Title: Putative zinc finger protein 286B (ZNF286B) in Homo sapiens

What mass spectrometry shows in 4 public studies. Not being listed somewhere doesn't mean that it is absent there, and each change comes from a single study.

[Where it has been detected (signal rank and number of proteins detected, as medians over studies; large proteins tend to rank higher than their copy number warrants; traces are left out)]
- Panc 10.05 cells | rank 3600 of 5500 (1 study)

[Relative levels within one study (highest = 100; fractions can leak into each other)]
- HCC1419 cells 100, MDA-MB-157 cells 65, T47D cells 50, MCF7 cells 42, down to HCC1143 cells 37

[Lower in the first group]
- embryoid bodies differentiated from human HS980 embryonic stem cells vs human HS980 embryonic stem cells; embryoid body differentiation vs undifferentiated stem cells: 1.5× (n=3)
- human induced pluripotent stem cells differentiated into keratinocytes in culture; day 17 of differentiation vs day 0: 2.1× (n=5)